Mouse testis proteome after germ-cell conditional knockout of Mov10l1 (1 to 294 of 1179)

MOV10L1 is a germline RNA helicase needed to fragment long precursor transcripts into PIWI-interacting RNAs (piRNAs), small RNAs that silence transposable elements and are essential for male fertility. Here Mov10l1 was deleted in spermatogonia using Neurog3-cre, and whole adult testes from the mutants were compared with those of littermate controls by label-free proteomics.

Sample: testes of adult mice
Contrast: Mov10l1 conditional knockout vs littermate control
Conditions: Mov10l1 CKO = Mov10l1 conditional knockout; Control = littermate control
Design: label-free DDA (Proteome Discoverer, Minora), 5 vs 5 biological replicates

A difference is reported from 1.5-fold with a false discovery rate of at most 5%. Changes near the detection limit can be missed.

Of 5202 proteins tested, 473 were higher and 706 lower in “Mov10l1 CKO” than in “Control”.

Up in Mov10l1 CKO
gene name	fold	same direction in
Firrm	14-fold	5/5
Rnf8	8.9-fold	5/5
Pnpla8	7.5-fold	5/5
Lire1	7.4-fold	5/5
Ufsp2	7.2-fold	5/5
Cpe	7.1-fold	5/5
Nt5dc3	6.8-fold	5/5
Micu2	6.6-fold	5/5
Pm20d1	6.6-fold	5/5
Dpyd	6.6-fold	5/5
Nek7	6.4-fold	5/5
Mars2	6.3-fold	5/5
Champ1	5.8-fold	5/5
Pdlim2	5.6-fold	5/5
Alcam	5-fold	5/5
Mrpl58	4.8-fold	5/5
Fkbp10	4.7-fold	5/5
Plin2	4.7-fold	5/5
Ctps2	4.6-fold	5/5
Tpp1	4.3-fold	5/5
Taok3	4.2-fold	5/5
Hexb	4-fold	5/5
Gramd1b	4-fold	5/5
Gtf3c1	3.9-fold	4/4
Ermp1	3.9-fold	5/5
Tbc1d31	3.7-fold	5/5
Ythdf3	3.7-fold	5/5
Mettl3	3.7-fold	5/5
Ada	3.6-fold	5/5
Dcaf11	3.6-fold	5/5
Echdc3	3.6-fold	5/5
Atat1	3.5-fold	5/5
Abca1	3.4-fold	5/5
Mapk14	3.4-fold	5/5
Stambp	3.4-fold	5/5
Maco1	3.4-fold	5/5
Ascc3	3.4-fold	5/5
Mmaa	3.4-fold	4/4
Chp1	3.3-fold	5/5
Akr1b7	3.3-fold	5/5
Aox3	3.3-fold	5/5
Ctsf	3.2-fold	5/5
Pck2	3.2-fold	5/5
Esyt1	3.2-fold	5/5
Srm	3.2-fold	5/5
Ddx19a	3.2-fold	4/4
Eps8	3.2-fold	5/5
Rdh13	3.1-fold	5/5
Abhd14b	3.1-fold	5/5
Washc2	3.1-fold	4/4
Gbp2	3.1-fold	5/5
Ezr	3.1-fold	5/5
Capn1	3.1-fold	5/5
Ppfibp1	3.1-fold	5/5
Nfu1	3.1-fold	5/5
Ppp4r4	3-fold	5/5
Glrx	3-fold	5/5
Hmmr	3-fold	5/5
Glb1	3-fold	5/5
Pacsin3	3-fold	5/5
Nnt	3-fold	5/5
Cd82	2.9-fold	5/5
Ephx2	2.9-fold	5/5
Iqgap2	2.9-fold	5/5
Cbx5	2.9-fold	5/5
Dennd5b	2.9-fold	5/5
Sec31b	2.9-fold	5/5
Map2k1	2.8-fold	4/4
Gnl2	2.8-fold	5/5
Kiaa1328	2.8-fold	3/3
Prkar2b	2.8-fold	5/5
Bop1	2.8-fold	5/5
Cdc40	2.8-fold	5/5
Ldhd	2.8-fold	5/5
Hars2	2.8-fold	5/5
Fcho2	2.8-fold	5/5
Sfxn2	2.8-fold	5/5
Gpcpd1	2.8-fold	5/5
Lactb2	2.8-fold	5/5
Stk17b	2.8-fold	5/5
Rimoc1	2.7-fold	5/5
Gtse1	2.7-fold	5/5
Snapin	2.7-fold	5/5
Hao2	2.7-fold	5/5
Rab3b	2.7-fold	5/5
Vars2	2.7-fold	5/5
Sardh	2.7-fold	5/5
Mccc2	2.7-fold	5/5
Rras	2.7-fold	5/5
Mvp	2.6-fold	5/5
Vps39	2.6-fold	5/5
Vsig10	2.6-fold	5/5
Mrpl4	2.6-fold	5/5
Ap2m1	2.6-fold	5/5
Epb41l5	2.6-fold	5/5
Tmem164	2.6-fold	5/5
Gpx7	2.6-fold	5/5
Ubxn7	2.6-fold	5/5
Birc2	2.6-fold	5/5
Fam3c	2.6-fold	5/5
Macroh2a2	2.6-fold	5/5
Mrpl19	2.6-fold	5/5
Micu1	2.6-fold	5/5

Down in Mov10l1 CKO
gene	fold	same direction in
Prm3	1200-fold	2/2
Adam3	300-fold	2/2
Txndc2	240-fold	5/5
Cby2	230-fold	5/5
Cabs1	230-fold	5/5
Oxct2a	78-fold	5/5
H1-9	72-fold	2/2
Oxct2b	72-fold	5/5
Prss39	70-fold	3/3
Irgc	69-fold	5/5
Gapdhs	62-fold	5/5
Dbil5	61-fold	3/3
Akap4	58-fold	5/5
Actl7a	55-fold	5/5
Prss37	54-fold	2/2
Acrv1	52-fold	4/4
Zp3r	48-fold	5/5
H2ab1	47-fold	5/5
Mtnap1	44-fold	4/4
Akap3	42-fold	5/5
Otub2	41-fold	4/4
Spata20	36-fold	5/5
Ccin	36-fold	5/5
Atp1a4	36-fold	5/5
Sh3d21	34-fold	5/5
Clmn	33-fold	5/5
Spaca1	32-fold	5/5
Klhl10	29-fold	5/5
Spag4	28-fold	3/3
Tsks	28-fold	5/5
Lipe	28-fold	5/5
Stat4	28-fold	5/5
Tuba8	27-fold	5/5
Zpbp	27-fold	5/5
Adam5	26-fold	3/3
Odf2	25-fold	5/5
Pgk2	24-fold	5/5
Fscb	24-fold	5/5
Cd109	24-fold	4/4
Prm2	23-fold	5/5
Spatc1l	22-fold	4/4
Knstrn	22-fold	3/3
Zpbp2	21-fold	5/5
Spata6	21-fold	5/5
Septin4	20-fold	4/4
Zbbx	20-fold	3/3
Hspa1l	20-fold	5/5
Actrt3	19-fold	4/4
Ccdc54	19-fold	4/4
Pdzd8	19-fold	5/5
Cimap1a	17-fold	5/5
G6pd2	17-fold	5/5
Plbd1	17-fold	5/5
Camk4	16-fold	2/2
Garin3	16-fold	5/5
Lyzl1	16-fold	2/2
Armc12	15-fold	5/5
Slc16a7	15-fold	3/3
SPMIP6	15-fold	5/5
Fam170b	15-fold	2/2
Setd3	14-fold	5/5
Gmppa	13-fold	5/5
Spata18	13-fold	5/5
Atp12a	13-fold	4/4
Habp4	13-fold	5/5
Sord	13-fold	5/5
Wbp2nl	12-fold	5/5
Tssk1b	12-fold	3/3
Zan	12-fold	4/4
Gpd2	12-fold	5/5
Q8BPC6	12-fold	4/4
Ccdc91	11-fold	5/5
Wdr13	11-fold	3/3
Armc1	11-fold	5/5
Deup1	11-fold	4/4
Ropn1	10-fold	5/5
Prss52	10-fold	5/5
Mov10l1	9.9-fold	2/2
Spesp1	9.6-fold	5/5
Dnaja4	9.5-fold	5/5
Spmip4	9.4-fold	4/4
Cimip4	9.3-fold	5/5
Lypd4	9.2-fold	5/5
Spaca5	9-fold	4/4
Il4i1	9-fold	5/5
Sppl2c	8.9-fold	2/2
Gstt4	8.6-fold	4/4
Wwp2	8.6-fold	2/2
Rimbp3	8.6-fold	5/5
Dnai1	8.1-fold	5/5
Acsbg2	8-fold	5/5
Dnajb8	8-fold	3/3
Piwil1	7.9-fold	5/5
Asap1	7.8-fold	5/5
Sufu	7.7-fold	5/5
Ube2j1	7.6-fold	4/4
Fndc8	7.4-fold	3/3
Tekt3	7.4-fold	5/5
Actrt2	7.4-fold	5/5
Sun3	7.3-fold	2/2
Ccdc136	7.3-fold	5/5
Tsnaxip1	7.3-fold	5/5
Pdilt	7.2-fold	5/5
Capza3	7.2-fold	5/5

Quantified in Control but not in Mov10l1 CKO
gene name	replicates detected
Smcp	5/5
Fhl5	5/5
Tbc1d21	5/5
Nt5c1b	5/5
H2al1a	5/5
Hmgb4	5/5
Cst8	5/5
Spata31f3	5/5
Ubqln3	5/5
Cd59b	5/5
Cd46	5/5
Nme8	5/5
Fam24a	5/5
Tspan6	5/5
Kif2b	5/5
Q810N5	5/5
Tmem247	5/5
Samd4a	5/5
Cypt1	5/5
Iqcf5	5/5
Ttll10	5/5
Banf2	5/5
Spmip8	5/5
Defb33	5/5
Adam1a	5/5
Lelp1	5/5
Tmem89	5/5
Tmem210	5/5
Cpa5	5/5
Prss58	4/5
Oaz3	5/5
Ccser2	5/5
Tmem53	5/5
Tmem239	4/5
Tlcd4	5/5
Bcl2l14	5/5
Mroh2b	5/5
Nos3	5/5
Tmem191	5/5
Kctd16	5/5
Zdhhc19	5/5
Iqcf3	5/5
Chn2	5/5
Tssk6	5/5
Smarcad1	5/5
Tex55	4/5
Adam29	5/5
Entr1	4/5
Tbata	5/5
Pmfbp1	5/5
Arrdc5	5/5
Tex44	5/5
Tmco5a	5/5
Rnf133	5/5
Spmip9	5/5
Vwa3a	5/5
Dgat2	5/5
Zfand3	4/5
Adam26a	5/5
Dnal4	4/5
Slc44a1	5/5
Tex38	5/5
Zmym4	5/5
Efcab9	4/5
Cdc14b	5/5
Rgs22	4/5
Tmem270	4/5
Ccdc33	5/5
Srcin1	4/5
Smim23	4/5
Q80ZQ3	4/5
Lrrc69	4/5
Cpvl	4/5
Ccdc169	4/5
Trim59	4/5
Spata3	4/5
Ubl4b	4/5
Lpcat2b	4/5
Znf473	4/5
Zfp37	4/5
Zkscan1	4/5
Zscan2	4/5
Zfp184	4/5
Znf8	4/5
Znf271	4/5
Znf436	4/5
Topors	5/5

Many of the strongest decreases are proteins of late spermatids and sperm, such as protamine-3, acrosomal SP-10, SPACA1, calicin and the sperm tail scaffolds AKAP3 and AKAP4. This mainly reflects the loss of late spermatids in the mutant testis, which also raises the relative share of other cell types, rather than direct regulation of each protein. LINE-1 ORF1 protein is higher in the mutant, in line with transposon derepression when piRNA production fails.